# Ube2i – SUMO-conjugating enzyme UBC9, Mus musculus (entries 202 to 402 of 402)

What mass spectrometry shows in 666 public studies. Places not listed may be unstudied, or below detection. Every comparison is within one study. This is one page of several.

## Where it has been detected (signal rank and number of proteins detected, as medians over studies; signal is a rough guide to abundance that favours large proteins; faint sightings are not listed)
* bone marrow neutrophils: rank 1300 of 4000 (3 studies, 600 to 2000)
* aorta: rank 1400 of 4400 (3 studies, 440 to 1500)
* bone marrow-derived macrophages (Mus musculus with Mycobacterium avium): rank 960 of 2100 (1 study)
* olfactory bulb: rank 1300 of 3600 (3 studies, 760 to 1300)
* extensor digitorum longus muscle: rank 1200 of 3400 (2 studies, 990 to 1500)
* hippocampus: rank 1400 of 4700 (34 studies, middle half 1000 to 2000)
* cortical cultures (Mus musculus with Human alphaherpesvirus 1): rank 1400 of 4100 (1 study)
* subcutaneous adipose tissue: rank 1700 of 6200 (2 studies, 1100 to 2300)
* cortex: rank 1400 of 4200 (3 studies, 380 to 1600)
* prostate: rank 1200 of 3100 (2 studies, 1100 to 1300)
* NCU10K cells: rank 1300 of 3600 (1 study)
* tendon: rank 1200 of 3000 (2 studies, 980 to 1400)
* dorsal root ganglion: rank 2000 of 8800 (2 studies, 1900 to 2200)
* hippocampal graft (Homo sapiens with Mus musculus): rank 1900 of 7600 (1 study)
* cochlea: rank 780 of 1300 (1 study)
* C2C12 myotubes: rank 1600 of 5400 (2 studies, 760 to 2500)
* forebrain: rank 1900 of 7600 (1 study)
* kidney: rank 1700 of 5700 (17 studies, middle half 1500 to 2100)
* immortalized macrophages: rank 980 of 1900 (1 study)
* sciatic nerve: rank 1800 of 6400 (5 studies, 850 to 2700)
* cecum: rank 1500 of 4200 (1 study)
* colon: rank 1300 of 3400 (11 studies, middle half 1100 to 1600)
* Th17 cells: rank 1500 of 4600 (2 studies, 670 to 2400)
* spinal cord macrophages: rank 2100 of 8400 (1 study)
* cardiomyocytes: rank 1800 of 5500 (1 study)
* brain endothelial cells: rank 1600 of 4300 (5 studies, 600 to 2000)
* left atrium: rank 1700 of 5300 (2 studies, 960 to 2500)
* tibialis anterior muscle: rank 1200 of 2500 (2 studies, 1100 to 1300)
* left ventricle: rank 1700 of 4800 (5 studies, 1500 to 2900)
* Y1 cells: rank 1400 of 3400 (1 study)
* bone marrow-derived dendritic cells: rank 1300 of 2900 (2 studies, 1200 to 1400)
* cerebrospinal fluid: rank 1300 of 2800 (1 study)
* lung neutrophils: rank 1600 of 4000 (2 studies, 1200 to 1900)
* muscle satellite cells: rank 1300 of 2700 (1 study)
* synovial fluid: rank 1100 of 2000 (1 study)
* TtT/GF cells: rank 1100 of 2000 (1 study)
* MIN6 cells: rank 2300 of 8300 (1 study)
* brainstem: rank 1700 of 5000 (2 studies, 1500 to 2000)
* right atrium: rank 1800 of 5500 (2 studies, 930 to 2800)
* gonadal adipose tissue: rank 2000 of 6400 (1 study)
* small intestine epithelium: rank 1600 of 4200 (2 studies, 1500 to 1700)
* flexor digitorum brevis muscle: rank 1000 of 1700 (1 study)
* EpH4 cells: rank 1100 of 1800 (1 study)
* brain: rank 1800 of 5300 (35 studies, middle half 1400 to 2100)
* kidney tubules: rank 2000 of 6100 (2 studies, 1900 to 2000)
* frontal cortex: rank 1900 of 5400 (2 studies, 880 to 2800)
* cortical neurons (Mus musculus with West Nile virus): rank 1800 of 4800 (1 study)
* skeletal muscle: rank 1500 of 3600 (9 studies, middle half 1200 to 1700)
* soleus muscle: rank 1800 of 4800 (5 studies, 1100 to 2400)
* gastrocnemius muscle: rank 1600 of 3800 (4 studies, 1300 to 2300)
* liver: rank 1900 of 5300 (58 studies, middle half 1500 to 2400)
* reticulocytes: rank 1200 of 2000 (1 study)
* liver sinusoidal endothelial cells: rank 2200 of 6500 (1 study)
* circle of Willis: rank 1700 of 4000 (1 study)
* osteoclasts: rank 1600 of 3400 (1 study)
* lineage-negative bone marrow cells: rank 1700 of 4000 (1 study)
* brown adipose tissue: rank 1800 of 4700 (7 studies, 1200 to 2900)
* ear dermis: rank 1200 of 2000 (1 study)
* sublingual gland: rank 1700 of 3900 (1 study)
* mesangial cells: rank 1600 of 3500 (1 study)
* primary neurons: rank 2700 of 9200 (1 study)
* medial prefrontal cortex: rank 1400 of 2400 (1 study)
* forebrain excitatory neurons: rank 2000 of 4700 (1 study)
* hepatocytes: rank 2100 of 5300 (4 studies, 1400 to 3200)
* thalamus: rank 2700 of 8800 (1 study)
* glomerular endothelial cells: rank 1900 of 4000 (1 study)
* primary hepatocytes: rank 2100 of 4900 (2 studies, 1700 to 2500)
* motor cortex: rank 1400 of 2100 (1 study)
* full-grown oocytes: rank 1800 of 3200 (2 studies, 700 to 2800)
* muscle-tendon junction: rank 1800 of 3400 (1 study)
* heart left ventricle: rank 2000 of 3900 (2 studies, 1000 to 2900)
* tenocytes: rank 2500 of 6200 (1 study)
* liver-recruited macrophages: rank 2200 of 4600 (1 study)
* muscle: rank 1900 of 3500 (2 studies, 1700 to 2100)
* adipose tissue: rank 2600 of 6500 (1 study)
* heart: rank 2200 of 4700 (18 studies, middle half 1700 to 2300)
* submandibular gland: rank 2100 of 3900 (1 study)
* gastric epithelial cells: rank 2300 of 4400 (1 study)
* diaphragm: rank 2700 of 6100 (1 study)
* hippocampal neurons: rank 3000 of 7300 (2 studies, 2700 to 3200)
* nucleus accumbens: rank 2100 of 3600 (2 studies, 960 to 3300)
* induced regulatory T cells: rank 2200 of 3800 (1 study)
* mini-oocytes: rank 2800 of 6000 (1 study)
* quadriceps muscle: rank 2000 of 3100 (3 studies, 1300 to 2400)
* alveolar type 2 cells: rank 2300 of 3700 (1 study)
* ML-1 cells: rank 3200 of 7000 (1 study)
* spinal cord: rank 2300 of 3500 (3 studies, 1500 to 2500)
* cultured hippocampal neurons: rank 2700 of 4400 (1 study)
* right ventricle: rank 2800 of 4900 (3 studies, 1500 to 3300)
* liver endothelial cells: rank 2600 of 4100 (1 study)
* cancer-associated fibroblasts: rank 3200 of 5500 (1 study)
* thoracic aorta: rank 4400 of 7900 (1 study)
* MH22a cells: rank 4300 of 6300 (1 study)
* colon epithelium (Mus musculus with Citrobacter rodentium): rank 4300 of 6300 (1 study)

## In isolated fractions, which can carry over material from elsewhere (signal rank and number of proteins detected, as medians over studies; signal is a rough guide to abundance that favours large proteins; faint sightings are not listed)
* mesothelial cells, cytosol: rank 210 of 4200 (1 study)
* small intestinal epithelial cells, cytosol: rank 290 of 4900 (1 study)
* mesothelial cells, membranes: rank 340 of 6000 (1 study)
* bone marrow, cytoplasm: rank 430 of 7300 (1 study)
* small intestinal epithelial cells, membranes: rank 450 of 6400 (1 study)
* embryonic stem cells, nucleus: rank 420 of 5400 (2 studies, 290 to 550)
* lung, nuclear extract: rank 490 of 7400 (1 study)
* bone marrow, membranes: rank 530 of 8500 (1 study)
* embryonic stem cells, nuclear extract: rank 330 of 3200 (2 studies, 210 to 460)
* pancreatic cancer cells, culture medium: rank 320 of 2800 (1 study)
* embryonic fibroblasts, culture medium: rank 320 of 2300 (2 studies, 290 to 350)
* cortical neuron soma, soma: rank 550 of 5800 (1 study)
* kidney, nuclear extract: rank 620 of 7200 (1 study)
* bone marrow neutrophils, neutrophil extracellular traps: rank 560 of 4600 (1 study)
* bone marrow neutrophils, neutrophil extracellular traps (Mus musculus with SFTS virus): rank 550 of 4200 (1 study)
* brain, pericentric heterochromatin: rank 490 of 2800 (1 study)
* embryonic stem cells, cytosol: rank 540 of 3300 (1 study)
* MIN6 cells, culture medium: rank 320 of 1100 (1 study)
* hepatic stellate cells, cytosol: rank 550 of 3100 (1 study)
* gonadal white adipocytes, culture medium: rank 840 of 6900 (1 study)
* stem cells, chromatin: rank 670 of 4300 (1 study)
* lung, soluble fraction: rank 450 of 1900 (1 study)
* brain microvessels, microvascular fragments: rank 1000 of 9100 (1 study)
* cortical cultures, culture medium (Mus musculus with Human alphaherpesvirus 1): rank 560 of 2600 (1 study)
* brain, nucleus: rank 620 of 3100 (1 study)
* iKras PDAC cells, OOPS organic phase: rank 580 of 2600 (1 study)
* liver, nuclear extract: rank 920 of 6500 (1 study)
* cortical cultures, culture medium: rank 610 of 2500 (1 study)
* cancer-associated fibroblasts, culture medium: rank 710 of 3400 (1 study)
* hippocampus, cytosol: rank 1100 of 7800 (1 study)
* cerebral cortex, cytosol: rank 1100 of 8200 (1 study)
* lung, insoluble fraction: rank 560 of 2000 (1 study)
* hepatic stellate cells, membranes: rank 810 of 3900 (1 study)
* 8661 pancreatic cancer cells, culture medium: rank 670 of 2600 (1 study)
* pluripotent stem cells, chromatin: rank 980 of 5600 (1 study)
* early differentiated embryonic stem cells, chromatin: rank 860 of 4200 (1 study)
* C2C12 cells, cytoplasm: rank 1100 of 6900 (1 study)
* embryonic stem cells, chromatin: rank 840 of 3500 (5 studies, 320 to 1100)
* frontal cortex, synaptosomes: rank 790 of 3000 (1 study)
* cortical neuron neurites, neurites: rank 1000 of 4500 (1 study)
* liver, nucleus: rank 820 of 2800 (1 study)
* epiblast stem cells, chromatin: rank 990 of 4000 (1 study)
* astrocytes, culture medium: rank 930 of 3400 (1 study)
* MH-S cells, extracellular vesicles: rank 1300 of 4300 (1 study)

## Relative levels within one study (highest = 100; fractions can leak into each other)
* left atrium 100, right atrium 86, left ventricle 59, right ventricle 35
* spleen 100, cerebellum 50, skeletal muscle 42, kidney 38, down to lung 30
* thymus 100, spleen 85, lung 28
* microglia 100, BV-2 cells 36, cultured microglia 25
* small intestine 100, spleen 76, bone marrow 67, large intestine 49, down to liver 18
* fractions of neural stem cells: cytosol 100, whole 52, nucleus 41

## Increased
* trametinib plus nintedanib (3 days) vs untreated [secreted proteins in concentrated culture supernatant of mouse 9091 pancreatic cancer cells]: 2.7× (n=3)
* trametinib plus nintedanib (7 days) vs untreated [secreted proteins in concentrated culture supernatant of mouse 9091 pancreatic cancer cells]: 2.7× (n=3)
* DSS colitis day 80 vs healthy [decellularized extracellular matrix of colon from mice]: 1.9× (n=5)
* wild-type C. rodentium-attached cells (6 dpi) vs uninfected [EpCAM+ colonic epithelial cells sorted from distal colon of C57BL/6 mice]: 1.3× (n=3)
* CRM12 C. rodentium-attached cells (6 dpi) vs uninfected [EpCAM+ colonic epithelial cells sorted from distal colon of C57BL/6 mice]: 1.4× (n=3)
* unilateral ureteral obstruction vs sham operation [kidney of adult mice]: 5.6× (n=5)
* Ndufs4 knockout vs non-targeting control [allograft tumors of mouse melanoma cells grown in C57BL/6 mice]: 1.4× (n=4)
* spared nerve injury vs sham surgery, 14 days after [sciatic nerve of 4-week-old male mice]: 1.7× (n=6)
* corneal abrasion (18 h) vs basal, in Pax6+/+ mice [tears of adult female mice]: 1.6× (n=5)

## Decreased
* LPS + IL-4 stimulation vs naive [primary B cells from mouse lymph nodes, activated in culture]: 2.2× (n=3)
* activated vs naive [primary B cells from mouse lymph nodes]: 1.5× (n=3)
* LPS and IL-4 (24 h) vs naive [CD19+ B cells sorted from lymph nodes of adult C57BL/6 mice]: 1.5× (n=3)
* anti-CD40 + IL-4 (40 h) vs naive [B cells purified from lymph nodes of adult C57BL/6 mice]: 2.5× (n=3)
* anti-IgM (40 h) vs naive [B cells purified from lymph nodes of adult C57BL/6 mice]: 1.9× (n=3)
* anti-IgM + anti-CD40 (40 h) vs naive [B cells purified from lymph nodes of adult C57BL/6 mice]: 2.1× (n=3)
* anti-IgM + anti-CD40 + IL-4 (40 h) vs naive [B cells purified from lymph nodes of adult C57BL/6 mice]: 2.2× (n=3)
* anti-IgM + IL-4 (40 h) vs naive [B cells purified from lymph nodes of adult C57BL/6 mice]: 2.7× (n=3)
* Compound 27 Elovl1 inhibitor (7 days) vs vehicle [membrane fraction of bone marrow cells from INR leukemic mice co-cultured with bone marrow endothelial cells]: 3× (n=3)
* 4 weeks vs 1 week of age [brain of C57BL/6J mice]: 1.6× (n=9)
* insulin (10 nM, 6 h) vs untreated [conditioned serum-free medium of differentiated C2C12 myotubes]: 1.9× (n=5)
* CD3/CD28 stimulation for 48 h vs not stimulated, Foxk1 knockout [CD8+ T cells from wild-type mice]: 2.1× (n=4)
* Ctu1 knockout vs control, both with 50 nM rapamycin [mouse EPP2 pancreatic cancer cells with doxycycline-induced Cas9]: 1.6× (n=5)
* Elp3 knockout vs control, both with 50 nM rapamycin [mouse EPP2 pancreatic cancer cells with doxycycline-induced Cas9]: 1.8× (n=5)
* 50 nM rapamycin (40 h) vs DMSO in Elp3 knockout cells [mouse EPP2 pancreatic cancer cells with doxycycline-induced Cas9]: 1.8× (n=5)
* day 4 neutrophils vs day 0 progenitors, control cells [neutrophils differentiated from mouse Hoxb8 cells for 4 days vs mouse Hoxb8 cell-derived progenitors, before differentiation]: 1.7× (n=3)
* high-fat diet-induced obesity vs chow-fed control [inguinal white adipose tissue of adult male C57BL/6J mice]: 1.8× (n=5)
* Coxiella burnetii infection vs uninfected [extracellular vesicles from J774 mouse macrophage cultures]: 1.6×
* 4 weeks vs 1 week of age [kidney of C57BL/6J mice]: 2.2× (n=10)
* postnatal day 1 vs embryonic day 15.5, wild type [whole lenses of postnatal day 1 C57BL/6J mice vs whole lenses of embryonic day 15.5 C57BL/6J mice]: 1.4× (n=3)
* poly(I:C) (10 µg/ml, 24 h) vs untrained [macrophages differentiated in culture from mouse Hoxb8 progenitors with M-CSF]: 1.5× (n=4)
* osmotic stress (sucrose 450 mosm/L, 24 h) vs control medium, both Bpgm knockdown [mouse embryonic fibroblast (MEF) cells]: 1.6× (n=5)
* 24 h activation with anti-CD3/CD28 vs resting, young mice [naive CD4+ T cells purified from spleens of mice]: 1.7× (n=3)
* postnatal day 5 vs day 2 [oocytes isolated from mouse ovaries]: 1.6× (n=6)
* DMXAA (4 h) vs DMSO [serum-free conditioned medium of mouse RAW264.7 macrophage cells]: 2× (n=3)
* Pkp2 conditional knockout vs control [right ventricle of mice]: 1.4× (n=5)
* activated (CD11a-positive) vs control (CD11a-negative) CD4+ T cells, in wild-type mice [flow-sorted splenic CD4+ T cells from Plasmodium chabaudi-infected mice at day 6 of infection]: 2× (n=3)
* activated (CD11a-positive) vs control (CD11a-negative) CD4+ T cells, in P2rx7 knockout mice [flow-sorted splenic CD4+ T cells from Plasmodium chabaudi-infected mice at day 6 of infection]: 2.5× (n=3)

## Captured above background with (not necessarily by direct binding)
* EdU pulse-chase (2 h) vs DMSO control with 2 h chase [streptavidin pull-downs of EdU-labelled DNA-bound proteins from murine polyomavirus-infected C57 mouse embryonic fibroblasts]: 3.5× (n=5)
* Morc3-3xFLAG pull-down vs untagged control pull-down [anti-FLAG pull-downs from crosslinked chromatin of mouse embryonic stem cells]: quantified only in Morc3-FLAG (n=3)
* wild-type Morc3-3xFLAG rescue pull-down vs untagged control pull-down [anti-FLAG pull-downs from crosslinked chromatin of mouse embryonic stem cells]: quantified only in Morc3 wt rescue (n=3)
* hydroxylamine-treated vs no-hydroxylamine control, untreated cells [acyl-biotin exchange pull-downs from immortalized mouse bone marrow-derived macrophages]: quantified only in untreated HA+ (n=3)
* hydroxylamine-treated vs no-hydroxylamine control, LPS-stimulated cells [acyl-biotin exchange pull-downs from immortalized mouse bone marrow-derived macrophages]: 4.3× (n=3)
* APEX2-CCNF biotinylation with biotin-phenol vs without biotin-phenol [streptavidin pull-downs from mouse N2a cells stably expressing myc-APEX2-CCNF]: 2.7× (n=3)

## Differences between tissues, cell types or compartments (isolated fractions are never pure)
* brain capillary fraction vs whole brain lysate [Mus musculus]: 3.8× lower (n=4)
* isolated brain endothelial cells vs full brain tissue [Mus musculus]: 1.9× higher (n=4)
* dentate gyrus granule cells vs CA pyramidal cells [Mus musculus]: 1.8× higher (n=2)
* kidney vs liver, ZT4 [Mus musculus nuclear extract]: 1.7× higher (n=3)
* left atrium vs left ventricle [heart tissue of mice]: 1.7× higher (n=3)
* lung vs kidney [Mus musculus]: quantified only in lung (n=3)
* lung vs liver, ZT7 [Mus musculus nuclear extract]: 1.6× higher (n=3)
* nucleus vs cytosol [mouse neural stem cells]: 2.4× lower (n=4)
* pDC vs cDC2 [Mus musculus]: 3.1× higher (n=4)
* right atrium vs right ventricle [heart tissue of mice]: 2.2× higher (n=3)
* TIS vs parental cell lysate [Mus musculus T-cell blasts]: 2.9× lower (n=3)
* exosomes vs parental cell lysate [Mus musculus T-cell blasts]: 1.7× lower (n=3)
* TIS vs parental cell lysate [Mus musculus T-cell blasts]: 1.8× lower (n=3)
* exosomes vs parental cell lysate [Mus musculus T-cell blasts]: 1.6× lower (n=3)